## Cdk19 (Cyclin-dependent kinase 19), Mus musculus

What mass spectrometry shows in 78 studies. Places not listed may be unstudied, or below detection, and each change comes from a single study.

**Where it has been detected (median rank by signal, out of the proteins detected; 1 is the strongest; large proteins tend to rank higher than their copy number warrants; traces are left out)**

- bone marrow inflammatory monocytes | rank 2300 of 6700 (1 study)
- cerebral microvessels | rank 1400 of 2300 (1 study)
- Th17 cells | rank 2600 of 6000 (1 study)
- B cells | rank 2800 of 6800 (2 studies, 2000 to 3700)
- hepatoma cells | rank 3300 of 8600 (1 study)
- hematopoietic progenitor cells | rank 3000 of 6600 (1 study)
- cerebellum | rank 3100 of 6700 (4 studies, 2200 to 4400)
- retina | rank 3000 of 6100 (3 studies, 2200 to 3700)
- CD8+ T cells | rank 3300 of 7100 (5 studies, 3300 to 4900)
- CD4+ T cells | rank 3300 of 7100 (5 studies, 2700 to 4100)
- mIMCD3 cells | rank 2900 of 5500 (1 study)
- inhibitory forebrain neurons | rank 2500 of 3800 (1 study)
- bone marrow pro/pre-B cells | rank 2600 of 4200 (1 study)
- blood myeloid cells | rank 3200 of 6000 (1 study)
- neural retina | rank 3300 of 6200 (2 studies, 3100 to 3500)
- cortical neurons (Mus musculus with West Nile virus) | rank 3000 of 4800 (1 study)
- microglia | rank 3600 of 7000 (5 studies, 1800 to 4800)
- lung adenocarcinoma cells | rank 3400 of 5500 (1 study)
- T cells | rank 3600 of 6100 (1 study)
- spinal cord stem cell cultures | rank 4100 of 7700 (1 study)
- cortical neurons | rank 3900 of 6700 (2 studies, 2600 to 5100)
- brain endothelial cells | rank 4000 of 7200 (1 study)
- neocortex | rank 3400 of 5100 (1 study)
- AML cells | rank 3600 of 5600 (1 study)
- blood progenitor cells | rank 4400 of 8300 (1 study)
- striatum | rank 4600 of 8800 (1 study)
- brain | rank 4600 of 8300 (5 studies, 3200 to 5500)
- spinal cord macrophages | rank 4600 of 8400 (1 study)
- testis | rank 4900 of 9500 (2 studies, 3900 to 6000)
- lymph node T cells | rank 4200 of 7000 (1 study)
- cerebral cortex | rank 4700 of 8600 (1 study)
- Hepa 1-6 cells | rank 4500 of 7800 (1 study)
- C2C12 cells | rank 4400 of 7200 (1 study)
- astrocytes | rank 4200 of 6100 (1 study)
- cortex | rank 4400 of 6700 (1 study)
- MutuDC cells | rank 4500 of 6400 (1 study)
- Th2 cells | rank 4700 of 7200 (2 studies, 4600 to 4900)
- primary neurons | rank 5300 of 9200 (1 study)
- bone marrow-derived macrophages | rank 5000 of 8000 (2 studies, 4800 to 5200)
- glomeruli | rank 5600 of 9700 (1 study)
- spleen | rank 5300 of 8600 (3 studies, 4900 to 5400)
- NIH-3T3 cells | rank 4700 of 6800 (1 study)
- hippocampus | rank 5000 of 7600 (2 studies, 4700 to 5400)
- kidney | rank 5500 of 8700 (2 studies, 3800 to 7100)
- thymus | rank 5300 of 8000 (1 study)
- kidney glomerulus | rank 5700 of 8800 (1 study)
- liver | rank 5800 of 9200 (2 studies, 4400 to 7300)
- fibroblasts | rank 5400 of 7900 (1 study)

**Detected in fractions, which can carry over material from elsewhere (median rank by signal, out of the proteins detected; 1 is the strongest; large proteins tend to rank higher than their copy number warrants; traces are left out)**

- C2C12 cells, nucleus | rank 1600 of 5800 (1 study)

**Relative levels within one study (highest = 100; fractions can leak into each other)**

- microglia 100, cultured microglia 13, BV-2 cells 10
- cerebellum 100, olfactory bulb 35, frontal cortex 22, hippocampus 19, down to striatum 18

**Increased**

- MYCi361 vs untreated, both activated, in primary B cells from mouse lymph nodes: 2.4× (n=3)
- round spermatids vs late diplotene spermatocytes, in sorted male germ cells from mouse testis: 9× (n=3)
- early diplotene vs late pachytene spermatocytes, in sorted male germ cells from mouse testis: 2.2× (n=3)

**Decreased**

- Myc knockout vs control, in splenic follicular B cells from mice, sorted and activated in culture with anti-IgM and IL-4 for 24 h: 2.5× (n=3)
- activated vs naive, in primary B cells from mouse lymph nodes: 3.4× (n=3)
- LPS and IL-4 (24 h) vs naive, in CD19+ B cells sorted from lymph nodes of adult C57BL/6 mice: 1.9× (n=3)
- anti-CD40 (40 h) vs naive, in B cells purified from lymph nodes of adult C57BL/6 mice: 2.1× (n=3)
- anti-IgM (40 h) vs naive, in B cells purified from lymph nodes of adult C57BL/6 mice: 3.2× (n=3)
- anti-IgM + anti-CD40 + IL-4 (40 h) vs naive, in B cells purified from lymph nodes of adult C57BL/6 mice: 4.2× (n=3)
- anti-IgM + IL-4 (40 h) vs naive, in B cells purified from lymph nodes of adult C57BL/6 mice: 2.4× (n=3)
- Compound 27 Elovl1 inhibitor (5 days) vs vehicle, in cytoplasmic fraction of bone marrow cells from INR leukemic mice co-cultured with bone marrow endothelial cells: 2.4× (n=3)
- Pam3CSK4 priming then transfected Kdo2-lipid A vs untreated, in immortalized bone-marrow-derived macrophages from mice: quantified only in Untreated (n=3)
- 4 weeks vs 1 week of age, in kidney of C57BL/6J mice: 1.9× (n=10)
- ethanol vs untreated, in wild-type cells, in mouse kidney medullary (KM) cells: quantified only in WT untreated (n=3)
- IgE and IL-4 vs untreated, in cultured primary mouse mast cells: 1.9× (n=4)
- IL-4 and IL-33 vs untreated, in cultured primary mouse mast cells: 1.9× (n=4)
- cold (5 °C) vs thermoneutral (30 °C), 3 weeks, in subcutaneous white adipose tissue of male C57BL/6J mice: 1.5× (n=5)

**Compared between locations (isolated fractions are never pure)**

- cerebellum vs frontal cortex, in Mus musculus: 4.1× higher (n=8)